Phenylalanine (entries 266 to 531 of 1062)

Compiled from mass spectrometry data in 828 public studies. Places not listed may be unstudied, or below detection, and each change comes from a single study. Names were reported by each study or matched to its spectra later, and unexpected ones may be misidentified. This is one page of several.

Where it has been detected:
- brain (Danio rerio): 1 study
- eye (Danio rerio): 1 study
- fin (Danio rerio): 1 study
- heart (Danio rerio): 1 study
- intestine (Danio rerio): 1 study
- muscle (Danio rerio): 1 study
- blood serum (Danio rerio): 1 study
- carrot juice (Daucus carota): 1 study
- root (Daucus carota): 1 study
- edible part (Daucus carota): 1 study
- larva (Drosophila melanogaster): 1 study
- whole body (Drosophila pseudoobscura): 1 study
- whole body (Drosophila sechellia): 1 study
- whole body (Drosophila simulans): 1 study
- larva (Duponchelia fovealis): 1 study
- larva (Duponchelia fovealis with Beauveria bassiana): 1 study
- cultured cells (Eggerthella lenta): 1 study
- fruit (Eriobotrya japonica): 1 study
- plant tissue (Erythrina variegata): 1 study
- plant tissue (Euonymus alatus): 1 study
- feces (Felis catus): 1 study
- mixed tissues (Ficus carica): 1 study
- fruit (Ficus carica): 1 study
- plant tissue (Forsythia viridissima): 1 study
- fruit (Fragaria x ananassa): 1 study
- fish muscle (Gadus morhua): 1 study
- larva (Galleria mellonella): 1 study
- egg yolk (Gallus gallus): 1 study
- muscle (Gallus gallus): 1 study
- seed (Glycine max): 1 study
- tofu (Glycine max): 1 study
- plant tissue (Glycine max): 1 study
- soy-based feed (Glycine max): 1 study
- thallus (Gracilaria): 1 study
- cultured cells (Haemophilus influenzae): 1 study
- latex (Hevea brasiliensis): 1 study
- autonomic ganglia cancer cell lines (Homo sapiens): 1 study
- biliary tract cancer cell lines (Homo sapiens): 1 study
- bone cancer cell lines (Homo sapiens): 1 study
- central nervous system cancer cell lines (Homo sapiens): 1 study
- endometrium cancer cell lines (Homo sapiens): 1 study
- haematopoietic and lymphoid cancer cell lines (Homo sapiens): 1 study
- large intestine cancer cell lines (Homo sapiens): 1 study
- lung cancer cell lines (Homo sapiens): 1 study
- esophagus cancer cell lines (Homo sapiens): 1 study
- ovary cancer cell lines (Homo sapiens): 1 study
- pancreas cancer cell lines (Homo sapiens): 1 study
- pleura cancer cell lines (Homo sapiens): 1 study
- salivary gland cancer cell lines (Homo sapiens): 1 study
- skin cancer cell lines (Homo sapiens): 1 study
- soft tissue cancer cell lines (Homo sapiens): 1 study
- stomach cancer cell lines (Homo sapiens): 1 study
- thyroid cancer cells (Homo sapiens): 1 study
- upper aerodigestive tract cancer cell lines (Homo sapiens): 1 study
- urinary tract cancer cells (Homo sapiens): 1 study
- lung (Homo sapiens): 1 study
- skin (Homo sapiens): 1 study
- PLC cells (Homo sapiens): 1 study
- tibia (Homo sapiens): 1 study
- peripheral blood myeloid cells (Homo sapiens): 1 study
- tumor-infiltrating myeloid cells (Homo sapiens): 1 study
- stool (Homo sapiens with Rattus norvegicus): 1 study
- colon (Homo sapiens): 1 study
- SNU-668 cells (Homo sapiens): 1 study
- natural killer cells (Homo sapiens): 1 study
- pancreas (Homo sapiens): 1 study
- scalp (Homo sapiens): 1 study
- Jurkat cells (Homo sapiens): 1 study
- glioblastoma stem cells (Homo sapiens): 1 study
- armpit skin surface (Homo sapiens): 1 study
- keratinocytes (Homo sapiens): 1 study
- melanoma cells (Homo sapiens): 1 study
- pancreatic cyst fluid (Homo sapiens): 1 study
- BeWo cells (Homo sapiens): 1 study
- prostate (Homo sapiens): 1 study
- bone marrow plasma (Homo sapiens): 1 study
- muscle (Homo sapiens): 1 study
- HT-29 cells (Homo sapiens): 1 study
- HepG2 cells (Homo sapiens): 1 study
- B-cell ALL cell lines (Homo sapiens): 1 study
- B-cell lymphoma cell lines (Homo sapiens): 1 study
- CML cell lines (Homo sapiens): 1 study
- Ewing sarcoma cell lines (Homo sapiens): 1 study
- T-cell ALL cell lines (Homo sapiens): 1 study
- T-cell lymphoma cell lines (Homo sapiens): 1 study
- bile duct cancer cell lines (Homo sapiens): 1 study
- chondrosarcoma cell lines (Homo sapiens): 1 study
- colorectal cancer cell lines (Homo sapiens): 1 study
- endometrial cancer cell lines (Homo sapiens): 1 study
- esophageal cancer cell lines (Homo sapiens): 1 study
- giant cell tumor cells (Homo sapiens): 1 study
- glioma cells (Homo sapiens): 1 study
- NSCLC cell lines (Homo sapiens): 1 study
- small cell lung cancer cells (Homo sapiens): 1 study
- Burkitt lymphoma cell lines (Homo sapiens): 1 study
- diffuse large B-cell lymphoma cell lines (Homo sapiens): 1 study
- Hodgkin lymphoma cell lines (Homo sapiens): 1 study
- medulloblastoma cell lines (Homo sapiens): 1 study
- melanoma cell lines (Homo sapiens): 1 study
- mesothelioma cell lines (Homo sapiens): 1 study
- neuroblastoma cell lines (Homo sapiens): 1 study
- osteosarcoma cell lines (Homo sapiens): 1 study
- ovarian cancer cell lines (Homo sapiens): 1 study
- pancreatic cancer cell lines (Homo sapiens): 1 study
- skin fibroblasts (Homo sapiens): 1 study
- foreskin (Homo sapiens): 1 study
- HTR-8/SVneo cells (Homo sapiens): 1 study
- blood serum (Homo sapiens with Plasmodium falciparum): 1 study
- OVCAR-8 cells (Homo sapiens): 1 study
- NCI/ADR-RES cells (Homo sapiens): 1 study
- jejunum lumen (Homo sapiens): 1 study
- 8988T cells (Homo sapiens): 1 study
- melanoma xenograft tumor (Homo sapiens with Mus musculus): 1 study
- blood platelets (Homo sapiens): 1 study
- induced pluripotent stem cells (Homo sapiens): 1 study
- lung progenitor cells (Homo sapiens): 1 study
- HaCaT cells (Homo sapiens): 1 study
- HK-2 cells (Homo sapiens): 1 study
- 786-O cells (Homo sapiens): 1 study
- 786-M1A cells (Homo sapiens): 1 study
- 786-M2A cells (Homo sapiens): 1 study
- HOG cells (Homo sapiens): 1 study
- monocyte-derived macrophages (Homo sapiens): 1 study
- monocyte-derived macrophages (Homo sapiens with Leishmania donovani): 1 study
- midbrain organoids (Homo sapiens): 1 study
- neutrophils (Homo sapiens): 1 study
- thyroid (Homo sapiens): 1 study
- hPSC-derived Schwann cells (Homo sapiens): 1 study
- fallopian tube epithelial cells (Homo sapiens): 1 study
- ovarian cancer cells (Homo sapiens): 1 study
- BIN-67 cells (Homo sapiens): 1 study
- UOK262 cells (Homo sapiens): 1 study
- A549 cells (Homo sapiens with Rickettsia parkeri): 1 study
- kidney perfusate (Homo sapiens): 1 study
- amniotic fluid (Homo sapiens): 1 study
- inferior temporal gyrus (Homo sapiens): 1 study
- ICC21 cells (Homo sapiens): 1 study
- prostate tumor xenograft (Homo sapiens with Mus musculus): 1 study
- tumor-associated myeloid cells (Homo sapiens): 1 study
- colorectal cancer cells (Homo sapiens): 1 study
- esophagus (Homo sapiens): 1 study
- rectal tumor (Homo sapiens): 1 study
- KURAMOCHI cells (Homo sapiens): 1 study
- cortical organoids (Homo sapiens): 1 study
- CD8 CAR-T cells (Homo sapiens): 1 study
- feces (Homo sapiens with Campylobacter): 1 study
- primary tumor (Homo sapiens): 1 study
- metastatic tumor (Homo sapiens): 1 study
- tear fluid (Homo sapiens): 1 study
- glioblastoma cells (Homo sapiens): 1 study
- JHOC-5 cells (Homo sapiens): 1 study
- skin-derived cells (Homo sapiens): 1 study
- CAL-120 cells (Homo sapiens): 1 study
- HCC1806 cells (Homo sapiens): 1 study
- Hs 578T cells (Homo sapiens): 1 study
- SUM159PT cells (Homo sapiens): 1 study
- pulmonary artery smooth muscle cells (Homo sapiens): 1 study
- MDA-MB-453 cells (Homo sapiens): 1 study
- lymphoblastoid cells (Homo sapiens): 1 study
- iPSC-derived cardiomyocytes (Homo sapiens): 1 study
- lung tumor (Homo sapiens): 1 study
- T cells (Homo sapiens): 1 study
- MIA PaCa-2 cells (Homo sapiens): 1 study
- iPSC-derived microglia (Homo sapiens): 1 study
- red blood cells (Homo sapiens with Plasmodium falciparum): 1 study
- A375-VR cells (Homo sapiens): 1 study
- red blood cells (Homo sapiens with Babesia divergens): 1 study
- peritoneal fluid (Homo sapiens): 1 study
- MCF10A cells (Homo sapiens): 1 study
- IMR-90 cells (Homo sapiens): 1 study
- H1299 cells (Homo sapiens): 1 study
- A-498 cells (Homo sapiens): 1 study
- UMRC-2 cells (Homo sapiens): 1 study
- UMRC-6 cells (Homo sapiens): 1 study
- clear cell renal cell carcinoma (Homo sapiens): 1 study
- kidney (Homo sapiens): 1 study
- right atrium (Homo sapiens): 1 study
- cerebral cortex (Homo sapiens): 1 study
- lymphoblastoid cell lines (Homo sapiens): 1 study
- neural progenitor cells (Homo sapiens): 1 study
- iPSC-derived neural progenitor cells (Homo sapiens): 1 study
- iPSC-derived forebrain neurons (Homo sapiens): 1 study
- iPSC-derived forebrain excitatory neurons (Homo sapiens): 1 study
- 143B cells (Homo sapiens): 1 study
- 143B cells (Homo sapiens with Saccharomyces cerevisiae): 1 study
- MDS-L cells (Homo sapiens): 1 study
- SEM cells from CNS (Homo sapiens): 1 study
- beer (Hordeum vulgare): 1 study
- shoot (Hordeum vulgare): 1 study
- plant tissue (Hypericum longistylum): 1 study
- plant tissue (Ilex latifolia): 1 study
- leaf (Ilex paraguariensis): 1 study
- plant tissue (Illicium henryi): 1 study
- plant tissue (Juncus setchuensis): 1 study
- stomach digesta (Kyphosus): 1 study
- foregut and midgut (Kyphosus cinerascens): 1 study
- hindgut (Kyphosus cinerascens): 1 study
- foregut and midgut (Kyphosus hawaiiensis): 1 study
- hindgut (Kyphosus hawaiiensis): 1 study
- pyloric caeca (Kyphosus hawaiiensis): 1 study
- foregut and midgut (Kyphosus sandwicensis): 1 study
- hindgut (Kyphosus sandwicensis): 1 study
- foregut and midgut (Kyphosus vaigiensis): 1 study
- hindgut (Kyphosus vaigiensis): 1 study
- edible part (Lactuca sativa): 1 study
- plant tissue (Laurus nobilis): 1 study
- seed (Lens culinaris): 1 study
- whole plant (Leonurus japonicus): 1 study
- seed (Linum usitatissimum): 1 study
- plant tissue (Lycium chinense): 1 study
- plant tissue (Lygodium japonicum): 1 study
- liver (Macaca fascicularis): 1 study
- hepatic portal vein serum (Macaca fascicularis): 1 study
- thallus (Macrocystis): 1 study
- fish muscle (Mallotus villosus): 1 study
- apple cider (Malus domestica): 1 study
- fruit (Malus domestica): 1 study
- plant tissue (Manihot esculenta): 1 study
- silage (Medicago sativa): 1 study
- pupa (Megachile rotundata): 1 study
- ground meat (Meleagris gallopavo): 1 study
- muscle (Meleagris gallopavo): 1 study
- several tissues (Melia azedarach): 1 study
- leaf (Mentha piperita): 1 study
- brain (Mesocricetus auratus): 1 study
- juvenile (Metacarcinus magister): 1 study
- blood plasma (Mirounga angustirostris): 1 study
- cultured cells (Mortierella alpina): 1 study
- gut (Mus musculus): 1 study
- footpad (Mus musculus with Leishmania major): 1 study
- whole body (Mus musculus): 1 study
- foot (Mus musculus): 1 study
- eye organoids (Mus musculus): 1 study
- ileal contents (Mus musculus): 1 study
- mouse samples (Mus musculus): 1 study
- esophagus (Mus musculus): 1 study
- muscle (Mus musculus): 1 study
- whole animal (Mus musculus): 1 study
- natural killer cells (Mus musculus): 1 study
- epididymal white adipose tissue (Mus musculus): 1 study
- pre-B cells (Mus musculus): 1 study
- hindbrain (Mus musculus): 1 study
- YA95 lymphoma cells (Mus musculus): 1 study
- AGY571 cells (Mus musculus): 1 study
- feces (Mus musculus with Bacteroides acidifaciens): 1 study
- feces (Mus musculus with Clostridia): 1 study
- feces (Mus musculus with Escherichia coli): 1 study
- NIH-3T3 cells (Mus musculus): 1 study
- glioblastoma neurospheres (Mus musculus): 1 study
- RAW264.7 cells (Mus musculus with murine norovirus 1): 1 study
- nucleus accumbens (Mus musculus): 1 study
- heart left ventricle (Mus musculus): 1 study
- cecal contents (Mus musculus with Clostridioides difficile): 1 study
- blood serum (Mus musculus with Pseudomonas aeruginosa): 1 study
- C2C12 myoblasts (Mus musculus): 1 study
- anterior cortex (Mus musculus): 1 study
- soft tissue sarcoma (Mus musculus): 1 study
- intestinal organoids (Mus musculus): 1 study
- cecal contents (Mus musculus with Bacteroides thetaiotaomicron with Clostridium sporogenes with Escherichia coli): 1 study
- cecal contents (Mus musculus with Bacteroides thetaiotaomicron with Clostridium sporogenes with Escherichia coli with Clostridioides difficile): 1 study
- cecal contents (Mus musculus with Bacteroides thetaiotaomicron with Collinsella aerofaciens with Eubacterium rectale with Parabacteroides distasonis with Edwardsiella tarda): 1 study
- cecal contents (Mus musculus with Bacteroides thetaiotaomicron with Collinsella aerofaciens with Eubacterium rectale with Parabacteroides distasonis with Edwardsiella tarda with Clostridium sporogenes): 1 study
- cecal contents (Mus musculus with Bacteroides thetaiotaomicron): 1 study
- cecal contents (Mus musculus with Anaerostipes sp.): 1 study
- cecal contents (Mus musculus with Citrobacter portucalensis): 1 study
- feces (Mus musculus with Bacteroides thetaiotaomicron with Collinsella aerofaciens with Eubacterium rectale with Parabacteroides distasonis with Edwardsiella tarda): 1 study